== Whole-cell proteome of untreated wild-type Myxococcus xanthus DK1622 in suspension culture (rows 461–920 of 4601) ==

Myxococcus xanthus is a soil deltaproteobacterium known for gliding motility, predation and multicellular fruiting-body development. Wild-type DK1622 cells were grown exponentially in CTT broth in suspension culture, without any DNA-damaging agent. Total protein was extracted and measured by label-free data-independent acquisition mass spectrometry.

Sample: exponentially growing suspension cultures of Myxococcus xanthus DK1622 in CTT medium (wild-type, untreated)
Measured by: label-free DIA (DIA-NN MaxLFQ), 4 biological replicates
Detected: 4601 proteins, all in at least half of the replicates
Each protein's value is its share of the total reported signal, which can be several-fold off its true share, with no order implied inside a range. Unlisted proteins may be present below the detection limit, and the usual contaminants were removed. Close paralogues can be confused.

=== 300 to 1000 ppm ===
Gene	Protein
adk	Adenylate kinase
agmX	Adventurous gliding motility protein AgmX
asd	Aspartate-semialdehyde dehydrogenase
aspS	Aspartyl-tRNA synthetase
astB	N-succinylarginine dihydrolase
carD	Transcriptional regulator CarD
deoC	Deoxyribose-phosphate aldolase
deoD	Purine nucleoside phosphorylase DeoD-type
dofB	DofB protein
encC	Encapsulin nanocompartment cargo protein EncC
etfA	Electron transfer flavoprotein, alpha subunit
etfB	Electron transfer flavoprotein, beta subunit
fabF	3-oxoacyl-[acyl-carrier-protein] synthase 2
fghA	S-formylglutathione hydrolase
glmM	Phosphoglucosamine mutase
glmS	Glutamine--fructose-6-phosphate aminotransferase [isomerizing]
glmU	Bifunctional protein GlmU
glnS	Glutamine--tRNA ligase
gnd	6-phosphogluconate dehydrogenase, decarboxylating
gshB	Glutathione synthetase
gyrA	DNA gyrase subunit A
hemS	Hemin transport protein HemS
hisC	Histidinol-phosphate aminotransferase
infA	Translation initiation factor IF-1
infC	Translation initiation factor IF-3
kamE	D-lysine 5,6-aminomutase, beta subunit
kapA	Serine/threonine kinase associate protein KapA
lipA	Lipoyl synthase
menB	1,4-dihydroxy-2-naphthoyl-CoA synthase
mglB	Gliding motility protein MglB
mrpC	Transcriptional regulator MrpC
msrA	Peptide methionine sulfoxide reductase MsrA
MXAN_0089	Glutathione S-transferase domain protein
MXAN_0100	Peptidase, M28D (Aminopeptidase ES-62) subfamily
MXAN_0412	TIGR00266 family protein
MXAN_0531	Aminotransferase, class I
MXAN_0575	Putative arsenate reductase
MXAN_0751	Conserved domain protein
MXAN_0770	Iron ABC transporter, periplasmic iron-binding protein
MXAN_0819	Transport energizing protein, ExbD/TolR family
MXAN_0934	Protease DO family protein
MXAN_1063	Putative lipoprotein
MXAN_1081	NADH dehydrogenase I, M subunit
MXAN_1088	Serine-threonine protein kinase
MXAN_1141	Peptidase, M16 (Pitrilysin) family
MXAN_1365	Uncharacterized protein
MXAN_1397	PBS lyase HEAT-like repeat protein
MXAN_1417	DUF2058 family protein
MXAN_1658	WD domain G-beta repeat protein
MXAN_1678	Deoxyhypusine synthase family protein
MXAN_2164	DUF1993 domain-containing protein
MXAN_2188	Putative lipoprotein
MXAN_2276	Lipoprotein
MXAN_2370	GAF domain protein
MXAN_2539	Outer membrane beta-barrel domain-containing protein
MXAN_2588	Rhodanese/MoeB/ThiF domain protein
MXAN_2602	Uncharacterized protein
MXAN_2660	Putative lipoprotein
MXAN_2803	NRDE family protein
MXAN_2836	Aha1 domain protein
MXAN_2925	Ribonucleoside-diphosphate reductase, adenosylcobalamin-dependent
MXAN_2962	Response regulator
MXAN_2985	Fic family protein
MXAN_3009	Kinesin
MXAN_3104	FHA domain protein
MXAN_3170	Oxidoreductase, zinc-binding dehydrogenase family
MXAN_3200	Putative RNA polymerase-binding protein DksA
MXAN_3219	Putative phospho-2-dehydro-3-deoxyheptonate aldolase
MXAN_3274	Putative lipoprotein
MXAN_3345	Cold-shock protein, CspA family
MXAN_3389	Oxidoreductase, FAD/FMN-binding
MXAN_3466	Aspartokinase
MXAN_3517	Uncharacterized protein
MXAN_3534	Iron-containing redox enzyme family protein
MXAN_3678	Polyprenyl synthase family protein
MXAN_3713	Peptidase, M16 (Pitrilysin) family
MXAN_3720	Kinase, pfkB family
MXAN_3723	Uncharacterized protein
MXAN_3830	Alginate export domain-containing protein
MXAN_3878	Non-haem dioxygenase N-terminal domain-containing protein
MXAN_3971	Putative lipoprotein
MXAN_4064	Adenylyl-sulfate kinase
MXAN_4102	ABC transporter, ATP-binding protein
MXAN_4175	Efflux transporter, RND family, MFP subunit
MXAN_4291	Carrier domain-containing protein
MXAN_4336	DNA-binding protein
MXAN_4400	Lipoprotein
MXAN_4431	Putative agmatinase
MXAN_4461	Response regulator
MXAN_4671	Acyl-CoA dehydrogenase
MXAN_4859	MORN variant repeat protein
MXAN_4866	Adventurous gliding motility protein CglE
MXAN_4870	Tetratricopeptide repeat protein
MXAN_4899	Sigma-54 dependent transcriptional regulator, Fis family
MXAN_5057	Ribonucleoside-diphosphate reductase
MXAN_5127	Aromatic amino acid hydroxylase, biopterin-dependent
MXAN_5322	Heat shock protein 70 family protein
MXAN_5349	Serine/threonine protein phosphatase, 2C family
MXAN_5594	Biotin/lipoic acid binding domain protein
MXAN_5618	Aha1 domain protein
MXAN_5666	ATPase, AAA family
MXAN_5685	Uncharacterized protein
MXAN_5695	ATPase, AAA family
MXAN_5703	PspA/IM30 family protein
MXAN_5734	Putative lipoprotein
MXAN_5794	EfeO-type cupredoxin-like domain-containing protein
MXAN_5924	TPR domain protein
MXAN_6021	NifU family protein
MXAN_6078	Putative cytochrome c
MXAN_6084	Uncharacterized protein
MXAN_6107	Oxidoreductase, zinc-binding dehydrogenase family
MXAN_6339	Vitamin K epoxide reductase family/thioredoxin domain protein
MXAN_6367	Putative lipoprotein
MXAN_6624	AhpC/TSA family protein
MXAN_6773	4a-hydroxytetrahydrobiopterin dehydratase
MXAN_6785	Putative transporter
MXAN_6861	Biopolymer transport protein, ExbD/TolR family
MXAN_7091	HAD superfamily (Subfamily IG) hydrolase, 5'-nucleotidase
MXAN_7158	Peptidase, M1 (Aminopeptidase N) family
MXAN_7203	Putative 28 kDa outer membrane protein
MXAN_7310	Oxidoreductase, short chain dehydrogenase/reductase family
MXAN_7340	Outer membrane protein beta-barrel domain-containing protein
MXAN_7460	Uncharacterized protein
panD	Aspartate 1-decarboxylase
pfkA	6-phosphofructokinase I
pilO	PilO
pilQ	Type IV pilus secretin PilQ
psd	Phosphatidylserine decarboxylase proenzyme
ptsI	Phosphoenolpyruvate-protein phosphotransferase
purE	N5-carboxyaminoimidazole ribonucleotide mutase
purF	Amidophosphoribosyltransferase
purL	Phosphoribosylformylglycinamidine synthase
pyrC	Dihydroorotase
pyrG	CTP synthase
pyrH	Uridylate kinase
queF	NADPH-dependent 7-cyano-7-deazaguanine reductase
rpmG1	Large ribosomal subunit protein bL33A
rsfS	Ribosomal silencing factor RsfS
serS	Serine--tRNA ligase
thrS	Threonine--tRNA ligase
tolB	Tol-Pal system protein TolB
trpS	Tryptophanyl-tRNA synthetase
valS	Valine--tRNA ligase
xth	Exodeoxyribonuclease III
ydiU	Protein nucleotidyltransferase YdiU
ygbF	Tol-pal system protein YbgF

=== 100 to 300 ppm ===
Gene	Protein
accA	Acetyl-coenzyme A carboxylase carboxyl transferase subunit alpha
aglS	Adventurous gliding motility protein AglS
agmK	Adventurous gliding motility protein AgmK
agmT	Endolytic murein transglycosylase
alaS	Alanine--tRNA ligase
alkK	Medium-chain fatty acid--CoA ligase
argE	Acetylornithine deacetylase
argS	Arginine--tRNA ligase
aroC	Chorismate synthase
asnS	Asparagine--tRNA ligase
ccmF	Cytochrome c-type biogenesis protein CcmF
clpA	ATP-dependent Clp protease, ATP-binding subunit ClpA
clpB	Chaperone protein ClpB
clpX	ATP-dependent Clp protease ATP-binding subunit ClpX
coaD	Phosphopantetheine adenylyltransferase
coxB	Cytochrome c oxidase, subunit II
crtE	Geranylgeranyl diphosphate synthase
cspE	Cold-shock protein CspE
ctaD	Cytochrome c oxidase, subunit I
cydA	Cytochrome d ubiquinol oxidase, subunit I
dapB	4-hydroxy-tetrahydrodipicolinate reductase
ddl	D-alanine--D-alanine ligase
deaD	RNA helicase DeaD
dedA	ATP-dependent helicase, DEAD/DEAH-box family
dmpA	D-aminopeptidase
encB	Encapsulin nanocompartment cargo protein EncB
ffh	Signal recognition particle protein
frzA	Frizzy aggregation protein A
frzZ	Response regulator FrzZ
fumC	Fumarate hydratase class II
fusA2	Elongation factor G 2
glnA	Glutamine synthetase
gloA	Lactoylglutathione lyase
glpK	Glycerol kinase
gltX	Glutamate--tRNA ligase
glyQ	Glycine--tRNA ligase alpha subunit
glyS	Glycine--tRNA ligase beta subunit
gpsA	Glycerol-3-phosphate dehydrogenase [NAD(P)+]
hemC	Porphobilinogen deaminase
hemE	Uroporphyrinogen decarboxylase
hemF	Coproporphyrinogen oxidase
hisS	Histidine--tRNA ligase
hpt	Hypoxanthine phosphoribosyltransferase
hsfA	DNA-binding reponse regulator HsfA
hslU	ATP-dependent protease ATPase subunit HslU
hup	DNA-binding protein HU
iscS	Cysteine desulfurase IscS
kdsC	3-deoxy-D-manno-octulosonate 8-phosphate phosphatase
lepA	Elongation factor 4
lpxD	UDP-3-O-acylglucosamine N-acyltransferase
lysS	Lysine--tRNA ligase
moaB	Molybdenum cofactor biosynthesis protein B
msrB	Peptide methionine sulfoxide reductase MsrB
mutB	Methylmalonyl-CoA mutase, alpha subunit
MXAN_0030	HTH OST-type domain-containing protein
MXAN_0049	Immunity MXAN-0049 protein domain-containing protein
MXAN_0141	SWIM zinc finger domain protein
MXAN_0142	WD domain G-beta repeat/PBS lyase HEAT-like repeat protein
MXAN_0158	Hydrolase, alpha/beta fold family
MXAN_0286	Putative iron-sulfur cluster binding protein
MXAN_0290	Thioredoxin domain-containing protein
MXAN_0317	Fatty acid desaturase family protein
MXAN_0318	Putative adenosylmethionine-8-amino-7-oxononanoate aminotransferase
MXAN_0391	Oxidoreductase, aldo/keto reductase family
MXAN_0462	Response regulator
MXAN_0518	Putative TonB-dependent receptor
MXAN_0554	ABC transporter, ATP-binding protein
MXAN_0584	Uncharacterized protein
MXAN_0585	Alpha-2-macroglobulin
MXAN_0633	DNA-binding protein
MXAN_0732	Response regulator
MXAN_0734	FIST domain protein
MXAN_0845	Oxidoreductase, zinc-binding dehydrogenase family
MXAN_0870	Dipeptidyl-peptidase
MXAN_0883	FHA domain-containing protein
MXAN_0920	2-aminomuconate deaminase
MXAN_0921	2-aminomuconic semialdehyde dehydrogenase
MXAN_0925	Putative 4-oxalocrotonate decarboxylase
MXAN_0964	Peptidase, M14 family
MXAN_0992	Putative cysteine synthase
MXAN_1047	Nucleotidyltransferase family protein
MXAN_1062	Acetyltransferase, GNAT family
MXAN_1066	PTS system, IIA component
MXAN_1092	Heat shock protein, HSP20 family
MXAN_1109	DUF1877 domain-containing protein
MXAN_1110	Biotin/lipoic acid binding domain protein
MXAN_1178	FKBP-type peptidyl-prolyl isomerase, trigger factor family
MXAN_1361	FHA domain protein
MXAN_1426	Lipoprotein
MXAN_1442	Putative NADH dehydrogenase
MXAN_1455	DUF4920 domain-containing protein
MXAN_1511	Zinc-finger domain-containing protein
MXAN_1528	Putative long-chain-fatty-acid CoA ligase
MXAN_1529	LarA-like N-terminal domain-containing protein
MXAN_1530	HAD-superfamily subfamily IB hydrolase, TIGR01490
MXAN_1644	Putative epoxide hydrolase
MXAN_1931	Nucleoid-associated protein MXAN_1931
MXAN_1942	MJ0042 family finger-like domain/tetratricopeptide repeat protein
MXAN_1966	CoA binding domain protein
MXAN_1985	DHHA1 domain-containing protein
MXAN_2001	FHA domain protein
MXAN_2058	Stringent starvation protein B
MXAN_2091	Peptidase, M16 (Pitrilysin) family
MXAN_2165	BP74 N-terminal domain-containing protein
MXAN_2179	Putative 3-hydroxyacyl-CoA dehydrogenase
MXAN_2215	Putative lipoprotein
MXAN_2267	Oxidoreductase, 2-nitropropane dioxygenase family
MXAN_2281	Phosphate transport regulator
MXAN_2282	Oxidoreductase, zinc-binding dehydrogenase family
MXAN_2316	EF hand domain protein
MXAN_2378	SET domain protein
MXAN_2382	M18 family aminopeptidase
MXAN_2389	Glutathione peroxidase
MXAN_2417	Alpha-2-macroglobulin
MXAN_2423	Putative lipoprotein
MXAN_2427	Uncharacterized protein TP-0789 domain-containing protein
MXAN_2429	ABC transporter, permease protein
MXAN_2439	Type III secretion apparatus lipoprotein, YscJ/HrcJ family
MXAN_2445	Type III secretion system apparatus protein YscQ/HrcQ
MXAN_2465	Tetratricopeptide repeat protein
MXAN_2490	Metallo-beta-lactamase family protein
MXAN_2499	Uncharacterized protein
MXAN_2504	Putative general secretion pathway protein L
MXAN_2525	Putative lipoprotein
MXAN_2540	Outer membrane beta-barrel domain-containing protein
MXAN_2560	Semialdehyde dehydrogenase family protein
MXAN_2578	Methyltransferase, RsmB/NOP family
MXAN_2627	Transcriptional regulator, CarD family
MXAN_2694	Putative GTP-binding protein
MXAN_2709	Putative transcriptional regulator
MXAN_2736	Amphi-Trp domain-containing protein
MXAN_2747	Heat shock protein 70 family protein
MXAN_2792	Putative lipoprotein
MXAN_2796	Non-ribosomal peptide synthetase
MXAN_2880	Putative sphingosine-1-phosphate lyase
MXAN_2892	WGR domain protein
MXAN_3029	Adenosine/AMP deaminase family protein
MXAN_3054	Acetyltransferase, GNAT family
MXAN_3108	FHA domain/tetratricopeptide repeat protein
MXAN_3118	MbtH-like domain protein
MXAN_3122	Putative monooxygenase subunit
MXAN_3132	Uncharacterized protein
MXAN_3234	Uncharacterized protein
MXAN_3273	Peptidase, M19 (Membrane dipeptidase) family
MXAN_3350	Uncharacterized protein
MXAN_3356	Oligopeptide transporter, OPT family
MXAN_3475	SCP2 domain-containing protein
MXAN_3486	Thioesterase domain protein
MXAN_3506	NAD-dependent epimerase/dehydratase family protein
MXAN_3564	Peptidase, M36 (Fungalysin) family
MXAN_3584	Peptidyl-prolyl cis-trans isomerase
MXAN_3621	Polyketide synthase type I
MXAN_3695	Uncharacterized protein
MXAN_3745	Organic solvent ABC transporter
MXAN_3747	N-acetyltransferase domain-containing protein
MXAN_3779	Non-ribosomal peptide synthetase/polyketide synthase
MXAN_3810	Hydrolase, CocE/NonD family
MXAN_3849	Uncharacterized protein
MXAN_3903	Efflux transporter, AcrB/AcrD/AcrF family, inner membrane component
MXAN_3953	Uncharacterized protein
MXAN_3984	SPFH/band 7 domain protein
MXAN_3992	Putative lipoprotein
MXAN_4035	Glutathione S-transferase family protein
MXAN_4041	Arsenical pump-driving ATPase
MXAN_4063	Asparagine synthetase domain-containing protein
MXAN_4150	Uncharacterized protein
MXAN_4171	Putative cysteine synthase
MXAN_4176	Outer membrane efflux protein
MXAN_4184	Lipoprotein
MXAN_4194	Conserved domain protein
MXAN_4294	Arsenical pump-driving ATPase
MXAN_4369	Methyltransferase type 11 domain-containing protein
MXAN_4384	3-keto-5-aminohexanoate cleavage protein
MXAN_4387	Lipoprotein
MXAN_4398	Protein phosphatase/cyclic nucleotide-binding domain protein
MXAN_4425	Putative lipoprotein
MXAN_4433	Peptidase, S1C (Protease Do) subfamily
MXAN_4434	Putative serine/threonine protein kinase
MXAN_4527	Polyketide synthase
MXAN_4559	Putative tonB dependent receptor
MXAN_4566	Acetyltransferase, GNAT family
MXAN_4651	Type II secretion system protein F domain protein
MXAN_4667	General secretion pathway protein E, N-terminal domain protein
MXAN_4672	MaoC domain protein
MXAN_4674	Uncharacterized protein
MXAN_4685	Uncharacterized protein
MXAN_4686	Outer membrane protein beta-barrel domain-containing protein
MXAN_4774	Ribosomal protein L32p
MXAN_4796	Fibronectin type III domain protein
MXAN_4807	Type VI secretion system-associated protein
MXAN_4959	Tetratricopeptide repeat protein
MXAN_5023	TonB dependent receptor
MXAN_5028	Putative membrane protein
MXAN_5031	Efflux transporter, HAE1 family, MFP subunit
MXAN_5039	UDP-glucose 4-epimerase
MXAN_5042	OmpA domain protein
MXAN_5086	Class I glutamine amidotransferase family protein
MXAN_5137	Peptidase, M1 (Aminopeptidase N) family
MXAN_5162	Uncharacterized protein
MXAN_5164	OmpA family protein
MXAN_5165	GMC oxidoreductase family protein
MXAN_5187	Cell division protein FtsK
MXAN_5193	Putative treponemal membrane protein B-like protein
MXAN_5194	OmpA domain protein
MXAN_5199	FHA/GGDEF domain protein
MXAN_5202	GatB/Yqey domain protein
MXAN_5306	Acetyltransferase, GNAT family
MXAN_5336	FAD-binding FR-type domain-containing protein
MXAN_5347	Diguanylate cyclase
MXAN_5453	MYXO-CTERM domain-containing protein
MXAN_5487	Tat (Twin-arginine translocation) pathway signal sequence domain protein
MXAN_5488	Uncharacterized protein
MXAN_5512	Uncharacterized protein
MXAN_5711	Lipoprotein, BMP family
MXAN_5723	MJ0042 family finger-like domain protein
MXAN_5752	Ig-like domain-containing protein
MXAN_5753	Transporter, MotA/TolQ/ExbB proton channel family
MXAN_5793	Uncharacterized protein
MXAN_5809	Outer membrane protein beta-barrel domain-containing protein
MXAN_5814	Putative transcriptional regulator
MXAN_5836	Peptidase, M3 (Thimet oligopeptidase) family
MXAN_5851	Acetyltransferase, GNAT family
MXAN_5926	Fumarylacetoacetate hydrolase family protein
MXAN_5953	Transglutaminase-like superfamily domain protein
MXAN_5954	Spermatogenesis-associated protein 20-like TRX domain-containing protein
MXAN_5979	Co-chaperone DjlA N-terminal domain-containing protein
MXAN_6011	Peptidase, M20 (Glutamate carboxypeptidase) family
MXAN_6083	Putative membrane protein
MXAN_6123	Glyoxalase family protein
MXAN_6184	Uncharacterized protein
MXAN_6223	Histidine kinase
MXAN_6224	DNA-binding response regulator, Fis family
MXAN_6227	Putative lipoprotein
MXAN_6247	Terpene synthase, metal binding domain protein
MXAN_6301	Putative fibronectin-binding protein
MXAN_6351	STAS/SEC14 domain-containing protein
MXAN_6352	Conserved domain protein
MXAN_6498	NADPH-dependent FMN reductase
MXAN_6510	DGPF domain protein
MXAN_6539	Extracellular protease domain protein
MXAN_6542	SPFH/band 7 domain protein
MXAN_6566	HIT domain protein
MXAN_6589	Peptidase, family C69
MXAN_6592	Transcriptional regulator, MarR family
MXAN_6602	Thioredoxin domain protein
MXAN_6610	ATPase, AAA family
MXAN_6622	Putative lipoprotein
MXAN_6701	NYN domain-containing protein
MXAN_6735	Histidine kinase
MXAN_6744	DUF1684 domain-containing protein
MXAN_6751	Uncharacterized protein
MXAN_6829	Putative late embryogenesis abundant-like protein
MXAN_6851	Putative glutamine-dependent NAD+ synthetase
MXAN_6965	Putative chemotaxis protein CheY
MXAN_6981	Uncharacterized protein
MXAN_6998	DNA-binding protein
MXAN_7029	Conserved domain protein
MXAN_7043	Oxidoreductase, aldo/keto reductase family
MXAN_7112	Right handed beta helix domain-containing protein
MXAN_7220	Putative lipoprotein
MXAN_7307	Non-haem dioxygenase N-terminal domain-containing protein
MXAN_7317	Outer membrane protein beta-barrel domain-containing protein
MXAN_7354	Uncharacterized protein
MXAN_7371	Putative serine/threonine protein kinase
MXAN_7390	Uncharacterized protein
MXAN_7408	TIGR02265 family protein
MXAN_7420	Response regulator
nadA	Quinolinate synthase A
nusB	Transcription antitermination protein NusB
obg	GTPase Obg
ohr	Organic hydroperoxide resistance protein
padC	ParBC domain-containing protein
pccB	Propionyl-CoA carboxylase, beta subunit
pdxH	Pyridoxine/pyridoxamine 5'-phosphate oxidase
pdxJ	Pyridoxine 5'-phosphate synthase
pfkB	Phosphofructokinase
pgi	Glucose-6-phosphate isomerase
pgm	Phosphoglucomutase
pheT	Phenylalanine--tRNA ligase beta subunit
pilM	Type IV pilus biogenesis protein PilM
pilN	PilN
pip	Proline iminopeptidase
ppc	Phosphoenolpyruvate carboxylase
prfC	Peptide chain release factor 3
prkA	PrkA protein
prmA	Ribosomal protein L11 methyltransferase
purC	Phosphoribosylaminoimidazole-succinocarboxamide synthase
purH	Bifunctional purine biosynthesis protein PurH
pyrB	Aspartate carbamoyltransferase catalytic subunit
pyrE	Orotate phosphoribosyltransferase
pyrF	Orotidine 5'-phosphate decarboxylase
queC	7-cyano-7-deazaguanine synthase
recA	Protein RecA
rho	Transcription termination factor Rho
rluB	Pseudouridine synthase
rnk	Regulator of nucleoside diphosphate kinase
rpe	Ribulose-phosphate 3-epimerase
rpiB	Ribose 5-phosphate isomerase B
rpmE	Large ribosomal subunit protein bL31
rpoD	RNA polymerase sigma factor RpoD
rpsZ	Small ribosomal subunit protein uS14B
serC	Phosphoserine aminotransferase
sppA	Signal peptide peptidase SppA, 36K type
ssnA	SsnA protein
sufC	FeS assembly ATPase SufC
tgl	Social gliding motility protein Tgl
thiO	Glycine oxidase ThiO
tonB	Ferric siderophore transporter, periplasmic energy transduction protein TonB
trpB	Tryptophan synthase beta chain
tyrS	Tyrosine--tRNA ligase
ubiE	Ubiquinone/menaquinone biosynthesis C-methyltransferase UbiE
ychF	Ribosome-binding ATPase YchF
yidC	Membrane protein insertase YidC
zwf	Glucose-6-phosphate 1-dehydrogenase